## ahcy Adenosylhomocysteinase, Xenopus tropicalis [Q28IH7]

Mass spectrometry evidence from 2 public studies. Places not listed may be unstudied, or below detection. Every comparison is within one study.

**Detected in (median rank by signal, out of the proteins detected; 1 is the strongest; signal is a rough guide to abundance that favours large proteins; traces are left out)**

embryo: rank 57 of 1900 (1 study)
toe tip: rank 260 of 2300 (1 study)
back skin: rank 300 of 2100 (1 study)
toe tip with claw: rank 380 of 2100 (1 study)